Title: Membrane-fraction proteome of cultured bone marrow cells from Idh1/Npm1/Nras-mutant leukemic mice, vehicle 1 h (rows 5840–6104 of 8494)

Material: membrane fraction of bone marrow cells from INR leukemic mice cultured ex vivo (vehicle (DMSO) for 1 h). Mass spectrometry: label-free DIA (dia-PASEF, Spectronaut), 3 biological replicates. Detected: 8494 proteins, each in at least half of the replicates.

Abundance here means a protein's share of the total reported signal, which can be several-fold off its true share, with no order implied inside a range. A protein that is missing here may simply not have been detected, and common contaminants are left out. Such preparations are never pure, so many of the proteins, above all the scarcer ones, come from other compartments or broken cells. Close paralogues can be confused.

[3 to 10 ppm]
- Aamdc Mth938 domain-containing protein | annotated in: cytoplasm
- Abhd2 Monoacylglycerol lipase ABHD2 | annotated in: cell membrane and cytoplasmic vesicle
- Acap2 Arf-GAP with coiled-coil, ANK repeat and PH domain-containing protein 2 | annotated in: endosome membrane and cell membrane
- Acd Adrenocortical dysplasia protein | annotated in: nucleus and chromosome
- Actr8 Actin-related protein 8 | annotated in: nucleus and chromosome
- Acvrl1 Activin receptor type-1-like | annotated in: cell membrane
- Akr1e2 1,5-anhydro-D-fructose reductase | annotated in: cytoplasm
- Akt2 RAC-beta serine/threonine-protein kinase | annotated in: cytoplasm and nucleus
- Alg13 UDP-N-acetylglucosamine transferase subunit ALG13 | annotated in: endoplasmic reticulum
- Alkbh3 Alpha-ketoglutarate-dependent dioxygenase alkB homolog 3 | annotated in: nucleus and cytoplasm
- Ankrd13c Ankyrin repeat domain-containing protein 13C | annotated in: endoplasmic reticulum
- Ankrd52 Serine/threonine-protein phosphatase 6 regulatory ankyrin repeat subunit C
- Aoc3 Amine oxidase [copper-containing] 3 | annotated in: cell membrane
- Ap5b1 AP-5 complex subunit beta-1
- Aph1c Putative gamma-secretase subunit APH-1C | annotated in: membrane
- Arhgap22 Rho GTPase-activating protein 22 | annotated in: cytoplasm and nucleus
- Arhgef18 Rho guanine nucleotide exchange factor 18 | annotated in: cytoplasm and cytoskeleton
- Arl6 ADP-ribosylation factor-like protein 6 | annotated in: cell projection and cilium membrane
- Arsk Arylsulfatase K | annotated in: secreted and lysosome
- Ascc2 Activating signal cointegrator 1 complex subunit 2 | annotated in: nucleus
- Aspn Asporin | annotated in: secreted and extracellular space
- Atr Serine/threonine-protein kinase ATR | annotated in: nucleus and chromosome
- B4galt4 Beta-1,4-galactosyltransferase 4 | annotated in: Golgi and secreted
- Bace1 Beta-secretase 1 | annotated in: cell membrane and Golgi
- Bcas3 BCAS3 microtubule associated cell migration factor | annotated in: nucleus and cytoplasm
- Bcl3 B-cell lymphoma 3 protein homolog | annotated in: nucleus and cytoplasm
- Bgn Biglycan | annotated in: secreted and extracellular space
- Bnip2 BCL2/adenovirus E1B 19 kDa protein-interacting protein 2 | annotated in: cytoplasm and perinuclear region
- Brms1l Breast cancer metastasis-suppressor 1-like protein | annotated in: nucleus
- C9orf72 Guanine nucleotide exchange factor C9orf72 homolog | annotated in: nucleus and cytoplasm
- Cacul1 CDK2-associated and cullin domain-containing protein 1
- Carhsp1 Calcium-regulated heat stable protein 1 | annotated in: cytoplasm and p-body
- Casd1 N-acetylneuraminate (7)9-O-acetyltransferase | annotated in: Golgi
- Cavin1 Caveolae-associated protein 1 | annotated in: membrane and caveola
- Ccdc137 Coiled-coil domain-containing protein 137 | annotated in: chromosome
- Ccdc97 Coiled-coil domain-containing protein 97 | annotated in: nucleus
- Ccnc Cyclin-C | annotated in: nucleus
- Cd163 Scavenger receptor cysteine-rich type 1 protein M130 | annotated in: secreted and cell membrane
- Cd300lb CMRF35-like molecule 7 | annotated in: cell membrane
- Cd38 ADP-ribosyl cyclase/cyclic ADP-ribose hydrolase 1 | annotated in: membrane
- Cdca5 Sororin | annotated in: nucleus and chromosome
- Cds1 Phosphatidate cytidylyltransferase 1 | annotated in: endoplasmic reticulum
- Ceacam2 Cell adhesion molecule CEACAM2 | annotated in: cell membrane
- Cep350 Centrosome-associated protein 350 | annotated in: cytoplasm and cytoskeleton
- Cgrrf1 Cell growth regulator with RING finger domain protein 1 | annotated in: nucleus and endoplasmic reticulum
- Chd2 Chromodomain-helicase-DNA-binding protein 2 | annotated in: nucleus
- Chkb Choline/ethanolamine kinase
- Chmp7 Charged multivesicular body protein 7 | annotated in: cytoplasm and nucleus
- Clec2i C-type lectin domain family 2 member I | annotated in: cell membrane
- Cmtm3 CKLF-like MARVEL transmembrane domain-containing protein 3 | annotated in: membrane
- Csnk1g2 Casein kinase I isoform gamma-2 | annotated in: cytoplasm and cell cortex
- Ctc1 CST complex subunit CTC1 | annotated in: nucleus and chromosome
- Ctdspl2 CTD small phosphatase-like protein 2
- Cyb5d2 Neuferricin | annotated in: secreted
- Dctd Deoxycytidylate deaminase
- Depdc1b DEP domain-containing protein 1B
- Dmac2 Distal membrane-arm assembly complex protein 2 | annotated in: mitochondrion
- Dmxl1 DmX-like protein 1
- Dnajc21 DnaJ homolog subfamily C member 21 | annotated in: cytoplasm and nucleus
- Dnajc30 DnaJ homolog subfamily C member 30, mitochondrial | annotated in: mitochondrion
- Dop1a Protein DOP1A | annotated in: Golgi
- Dusp12 Dual specificity protein phosphatase 12 | annotated in: nucleus and cytoplasm
- E2f4 Transcription factor E2F4 | annotated in: nucleus
- Ebi3 Interleukin-27 subunit beta | annotated in: secreted
- Ect2 Protein ECT2 | annotated in: nucleus and cytoplasm
- Epc1 Enhancer of polycomb homolog 1 | annotated in: nucleus and cytoplasm
- Epg5 Ectopic P granules protein 5 homolog | annotated in: cytoplasm and perinuclear region
- Ercc1 DNA excision repair protein ERCC-1 | annotated in: nucleus
- Eurl Protein EURL homolog
- Fam234b Protein FAM234B | annotated in: membrane and Golgi
- Fam32a Protein FAM32A | annotated in: nucleus
- Fbrs Probable fibrosin-1
- Fbxo28 F-box only protein 28 | annotated in: chromosome and centromere
- Fcgr1 High affinity immunoglobulin gamma Fc receptor I | annotated in: cell membrane
- Flcn Folliculin | annotated in: lysosome and cytoplasm
- Fmo2 Dimethylaniline monooxygenase [N-oxide-forming] 2 | annotated in: microsome membrane and endoplasmic reticulum
- Fntb Protein farnesyltransferase subunit beta
- Fry Protein furry homolog | annotated in: cytoplasm and cytoskeleton
- Gabpb1 GA-binding protein subunit beta-1 | annotated in: nucleus
- Gbp7 Guanylate-binding protein 7 | annotated in: cytoplasmic vesicle membrane
- Ggct Gamma-glutamylcyclotransferase
- Ggt5 Glutathione hydrolase 5 proenzyme | annotated in: membrane
- Gmpr GMP reductase 1
- Gorasp1 Golgi reassembly-stacking protein 1 | annotated in: Golgi
- Gsap Gamma-secretase-activating protein | annotated in: Golgi
- Gtf2h4 General transcription factor IIH subunit 4 | annotated in: nucleus
- Hps6 BLOC-2 complex member HPS6 | annotated in: microsome membrane and cytoplasm
- Hpx Hemopexin | annotated in: secreted
- Hypk Huntingtin-interacting protein K | annotated in: nucleus and cytoplasm
- Ifrd2 Interferon-related developmental regulator 2
- Igfbp4 Insulin-like growth factor-binding protein 4 | annotated in: secreted
- Ipo11 Importin-11 | annotated in: cytoplasm and nucleus
- Irak2 Interleukin-1 receptor-associated kinase-like 2
- Itgb1bp1 Integrin beta-1-binding protein 1 | annotated in: nucleus and cytoplasm
- Jun Transcription factor Jun | annotated in: nucleus
- Kdm4c Lysine-specific demethylase 4C | annotated in: nucleus
- Kif15 Kinesin-like protein KIF15 | annotated in: cytoplasm and cytoskeleton
- Kif16b Kinesin-like protein KIF16B | annotated in: cytoplasm and cytoskeleton
- Klhl6 Kelch-like protein 6
- Krt7 Keratin, type II cytoskeletal 7
- Lhfpl2 LHFPL tetraspan subfamily member 2 protein | annotated in: membrane
- Lin37 Protein lin-37 homolog
- Lsm10 U7 snRNA-associated Sm-like protein LSm10 | annotated in: nucleus
- Lyst Lysosomal-trafficking regulator | annotated in: cytoplasm
- Madd MAP kinase-activating death domain protein | annotated in: cell membrane and cytoplasm
- Mapk8 Mitogen-activated protein kinase 8 | annotated in: cytoplasm and nucleus
- Mbd4 Methyl-CpG-binding domain protein 4 | annotated in: nucleus
- Mdfic MyoD family inhibitor domain-containing protein | annotated in: cytoplasm and secreted
- Med28 Mediator of RNA polymerase II transcription subunit 28 | annotated in: nucleus and cytoplasm
- Med6 Mediator of RNA polymerase II transcription subunit 6 | annotated in: nucleus
- Mettl6 tRNA N(3)-cytidine methyltransferase METTL6 | annotated in: cytoplasm and nucleus
- Mfsd6 Major facilitator superfamily domain-containing protein 6 | annotated in: membrane
- Micall1 MICAL-like protein 1 | annotated in: recycling endosome membrane and late endosome membrane
- Mid1ip1 Mid1-interacting protein 1 | annotated in: nucleus and cytoplasm
- Mink1 Misshapen-like kinase 1 | annotated in: cytoplasm and postsynaptic density
- Mmgt2 Membrane magnesium transporter 2 | annotated in: Golgi and early endosome membrane
- Mmtag2 Multiple myeloma tumor-associated protein 2 homolog
- Mov10 Putative helicase MOV-10 | annotated in: cytoplasm and p-body
- Mpi Mannose-6-phosphate isomerase | annotated in: cytoplasm
- Mrs2 Magnesium transporter MRS2 homolog, mitochondrial | annotated in: mitochondrion
- Mrtfb Myocardin-related transcription factor B | annotated in: nucleus
- Mterf4 Transcription termination factor 4, mitochondrial | annotated in: mitochondrion
- Mtmr14 Phosphatidylinositol-3,5-bisphosphate 3-phosphatase MTMR14 | annotated in: cytoplasm
- Mtss1 Protein MTSS 1 | annotated in: cytoplasm and cytoskeleton
- Mul1 Mitochondrial ubiquitin ligase activator of NFKB 1 | annotated in: mitochondrion and peroxisome
- Naa30 N-alpha-acetyltransferase 30 | annotated in: cytoplasm and nucleus
- Napepld N-acyl-phosphatidylethanolamine-hydrolyzing phospholipase D | annotated in: Golgi and early endosome membrane
- Nat2 Arylamine N-acetyltransferase 2 | annotated in: cytoplasm
- Ncaph2 Condensin-2 complex subunit H2 | annotated in: nucleus
- Ncoa4 Nuclear receptor coactivator 4 | annotated in: cytoplasmic vesicle and autophagosome
- Nfatc2 Nuclear factor of activated T-cells, cytoplasmic 2 | annotated in: cytoplasm and nucleus
- Nfkbia NF-kappa-B inhibitor alpha | annotated in: cytoplasm and nucleus
- Ngrn Neugrin | annotated in: nucleus and secreted
- Nkap NF-kappa-B-activating protein | annotated in: nucleus
- Nktr NK-tumor recognition protein | annotated in: cell membrane
- Ntan1 Protein N-terminal asparagine amidohydrolase | annotated in: cytoplasm
- Obi1 ORC ubiquitin ligase 1 | annotated in: chromosome
- Olfm1 Noelin | annotated in: secreted and synapse
- Olfm4 Olfactomedin-4 | annotated in: secreted and extracellular space
- Orai3 Protein orai-3 | annotated in: cell membrane
- Parp4 Protein mono-ADP-ribosyltransferase PARP4 | annotated in: cytoplasm and nucleus
- Pbx2 Pre-B-cell leukemia transcription factor 2 | annotated in: nucleus
- Pcnx1 Pecanex-like protein 1 | annotated in: membrane
- Pctp Phosphatidylcholine transfer protein | annotated in: cytoplasm
- Pdcl Phosducin-like protein | annotated in: cell projection and cilium
- Pdrg1 p53 and DNA damage-regulated protein 1 | annotated in: cytoplasm
- Pdxp Chronophin | annotated in: cytoplasm and cytosol
- Pfkm ATP-dependent 6-phosphofructokinase, muscle type | annotated in: cytoplasm and cell projection
- Pgap2 Acyltransferase PGAP2 | annotated in: Golgi
- Pgm2l1 Glucose 1,6-bisphosphate synthase | annotated in: cytoplasm and cytosol
- Pias2 E3 SUMO-protein ligase PIAS2 | annotated in: nucleus and pml body
- Pigh Phosphatidylinositol N-acetylglucosaminyltransferase subunit H | annotated in: cytoplasm
- Pigm GPI alpha-1,4-mannosyltransferase I, catalytic subunit | annotated in: endoplasmic reticulum
- Pigq Phosphatidylinositol N-acetylglucosaminyltransferase subunit Q | annotated in: membrane
- Pik3r6 Phosphoinositide 3-kinase regulatory subunit 6 | annotated in: cytoplasm and cell membrane
- Pomt1 Protein O-mannosyl-transferase 1 | annotated in: endoplasmic reticulum
- Pop5 Ribonuclease P/MRP protein subunit POP5 | annotated in: nucleus and nucleolus
- Ppef2 Serine/threonine-protein phosphatase with EF-hands 2
- Ppp2r2d Serine/threonine-protein phosphatase 2A 55 kDa regulatory subunit B delta isoform | annotated in: cytoplasm
- Prelid3b PRELI domain containing protein 3B
- Prkab1 5'-AMP-activated protein kinase subunit beta-1
- Prkag2 5'-AMP-activated protein kinase subunit gamma-2
- Prkcb Protein kinase C beta type | annotated in: cytoplasm and nucleus
- Pros1 Vitamin K-dependent protein S | annotated in: secreted
- Prr5 Proline-rich protein 5
- Prune1 Exopolyphosphatase PRUNE1 | annotated in: cytoplasm and nucleus
- Psmd10 26S proteasome non-ATPase regulatory subunit 10 | annotated in: cytoplasm and nucleus
- Pter N-acetyltaurine hydrolase | annotated in: cytoplasm and cytosol
- Ptpn22 Tyrosine-protein phosphatase non-receptor type 22 | annotated in: cytoplasm
- Pxk PX domain-containing protein kinase-like protein | annotated in: cytoplasm and cell membrane
- Q3U7U4 Transmembrane protein C1orf162 homolog | annotated in: membrane
- Q8C5K5 Uncharacterized protein CXorf38 homolog
- Rab13 Ras-related protein Rab-13 | annotated in: cell membrane and cytoplasmic vesicle membrane
- Rab39a Ras-related protein Rab-39A | annotated in: cell membrane and cytoplasmic vesicle
- Rab6b Ras-related protein Rab-6B | annotated in: Golgi and endoplasmic reticulum
- Rabep2 Rab GTPase-binding effector protein 2 | annotated in: cytoplasm and early endosome
- Rabgap1 Rab GTPase-activating protein 1 | annotated in: cytoplasm and cytosol
- Rbks Ribokinase | annotated in: cytoplasm and nucleus
- Rbm15b Putative RNA-binding protein 15B | annotated in: nucleus and nucleoplasm
- Rin2 Ras and Rab interactor 2 | annotated in: cytoplasm
- Riox1 Ribosomal oxygenase 1 | annotated in: nucleus and nucleolus
- Rnf145 RING finger protein 145 | annotated in: endoplasmic reticulum
- Rnls Renalase | annotated in: secreted
- Rpf1 Ribosome production factor 1 | annotated in: nucleus and nucleolus
- Rps6kb1 Ribosomal protein S6 kinase beta-1 | annotated in: cytoplasm and synapse
- Rsrc1 Serine/Arginine-related protein 53 | annotated in: nucleus and cytoplasm
- Sap30l Histone deacetylase complex subunit SAP30L | annotated in: nucleus and nucleolus
- Sdc4 Syndecan-4 | annotated in: membrane and secreted
- Sdhaf1 Succinate dehydrogenase assembly factor 1, mitochondrial | annotated in: mitochondrion
- Sec14l1 SEC14-like protein 1 | annotated in: cytoplasm and Golgi
- Setd7 Histone-lysine N-methyltransferase SETD7 | annotated in: nucleus and chromosome
- Sh2d1b SH2 domain-containing protein 1B
- Sh2d5 SH2 domain-containing protein 5 | annotated in: postsynaptic density
- Sh3bp5 SH3 domain-binding protein 5 | annotated in: cytoplasmic vesicle membrane and mitochondrion
- Sharpin Sharpin | annotated in: cytoplasm and cytosol
- Shcbp1 SHC SH2 domain-binding protein 1 | annotated in: midbody and cytoplasm
- Siglec1 Sialoadhesin | annotated in: cell membrane and secreted
- Slc14a1 Urea transporter 1 | annotated in: cell membrane and basolateral cell membrane
- Slc19a1 Reduced folate transporter | annotated in: cell membrane and apical cell membrane
- Slc39a4 Zinc transporter ZIP4 | annotated in: cell membrane and recycling endosome membrane
- Slfn1 Schlafen family member 1 | annotated in: cytoplasm and nucleus
- Smcr8 Guanine nucleotide exchange protein SMCR8 | annotated in: cytoplasm and nucleus
- Smg1 Serine/threonine-protein kinase SMG1 | annotated in: nucleus and cytoplasm
- Smg7 Nonsense-mediated mRNA decay factor SMG7 | annotated in: cytoplasm and nucleus
- Smg8 Nonsense-mediated mRNA decay factor SMG8
- Smg9 Nonsense-mediated mRNA decay factor SMG9
- Snx18 Sorting nexin-18 | annotated in: endomembrane system and endosome membrane
- Sowahc Ankyrin repeat domain-containing protein SOWAHC
- Spart Spartin | annotated in: cytoplasm and midbody
- Spi1 Transcription factor PU.1 | annotated in: nucleus
- Spint2 Kunitz-type protease inhibitor 2 | annotated in: cell membrane and cytoplasm
- Sppl2b Signal peptide peptidase-like 2B | annotated in: cell membrane and Golgi
- Srgn Serglycin | annotated in: cytoplasmic granule and cytolytic granule
- Stab1 Stabilin-1 | annotated in: membrane
- Stk25 Serine/threonine-protein kinase 25 | annotated in: cytoplasm and Golgi
- Taf5 Transcription initiation factor TFIID subunit 5 | annotated in: nucleus
- Tceanc2 Transcription elongation factor A N-terminal and central domain-containing protein 2 | annotated in: nucleus
- Tex30 Testis-expressed protein 30
- Tfe3 Transcription factor E3 | annotated in: cytoplasm and cytosol
- Tgfbr2 TGF-beta receptor type-2 | annotated in: cell membrane and membrane raft
- Thap12 52 kDa repressor of the inhibitor of the protein kinase
- Thg1l Probable tRNA(His) guanylyltransferase | annotated in: cytoplasm and mitochondrion
- Timeless Protein timeless homolog | annotated in: nucleus and chromosome
- Tipin TIMELESS-interacting protein | annotated in: cytoplasm and nucleus
- Tkfc Triokinase/FMN cyclase
- Tmc8 Transmembrane channel-like protein 8 | annotated in: endoplasmic reticulum and Golgi
- Tmed8 Protein TMED8
- Tmem115 Transmembrane protein 115 | annotated in: Golgi
- Tmem143 Transmembrane protein 143 | annotated in: membrane
- Tmem71 Transmembrane protein 71 | annotated in: membrane
- Tnrc6b Trinucleotide repeat-containing gene 6B protein | annotated in: cytoplasm and p-body
- Tp53rkb EKC/KEOPS complex subunit Tp53rkb | annotated in: nucleus
- Tpgs1 Tubulin polyglutamylase complex subunit 1 | annotated in: cytoplasm and cytoskeleton
- Triap1 TP53-regulated inhibitor of apoptosis 1 | annotated in: mitochondrion
- Trim24 Transcription intermediary factor 1-alpha | annotated in: nucleus and cytoplasm
- Trim27 Zinc finger protein RFP | annotated in: nucleus and cytoplasm
- Triobp TRIO and F-actin-binding protein | annotated in: nucleus and cytoplasm
- Trip10 Cdc42-interacting protein 4 | annotated in: cytoplasm and cytoskeleton
- Trpc4ap Short transient receptor potential channel 4-associated protein | annotated in: cytoplasm and perinuclear region
- Tspan3 Tetraspanin-3 | annotated in: membrane
- Ttpal Alpha-tocopherol transfer protein-like
- Tuba8 Tubulin alpha-8 chain | annotated in: cytoplasm and cytoskeleton
- Tubgcp4 Gamma-tubulin complex component 4 | annotated in: cytoplasm and cytoskeleton
- Tut1 Speckle targeted PIP5K1A-regulated poly(A) polymerase | annotated in: nucleus and nucleolus
- Ube2f NEDD8-conjugating enzyme UBE2F
- Ube2q1 Ubiquitin-conjugating enzyme E2 Q1 | annotated in: nucleus and cell projection
- Unk RING finger protein unkempt homolog | annotated in: cytoplasm
- Usb1 U6 snRNA phosphodiesterase 1 | annotated in: nucleus
- Usp30 Ubiquitin carboxyl-terminal hydrolase 30 | annotated in: mitochondrion
- Utp23 rRNA-processing protein UTP23 homolog | annotated in: nucleus and nucleolus
- Vps37a Vacuolar protein sorting-associated protein 37A | annotated in: late endosome membrane and nucleus
- Wbp1l WW domain binding protein 1-like | annotated in: membrane
- Wdr4 tRNA (guanine-N(7)-)-methyltransferase non-catalytic subunit WDR4 | annotated in: nucleus and chromosome
- Wdr55 WD repeat-containing protein 55 | annotated in: nucleus and nucleolus
- Wdr83 WD repeat domain-containing protein 83 | annotated in: cytoplasm and lysosome
- Ydjc Carbohydrate deacetylase
- Zcchc17 Zinc finger CCHC domain-containing protein 17 | annotated in: nucleus and nucleolus
- Zcrb1 Zinc finger CCHC-type and RNA-binding motif-containing protein 1 | annotated in: nucleus and nucleoplasm
- Zfand6 AN1-type zinc finger protein 6 | annotated in: cytoplasm
- Zfyve21 Zinc finger FYVE domain-containing protein 21 | annotated in: cell junction and focal adhesion
- Zmym3 Zinc finger MYM-type protein 3 | annotated in: nucleus
- Zmym4 Zinc finger MYM-type protein 4
- Znf281 Zinc finger protein 281 | annotated in: nucleus
- Znf524 Zinc finger protein 524 | annotated in: nucleus
- Zswim8 Zinc finger SWIM domain-containing protein 8 | annotated in: cytoplasm and cytosol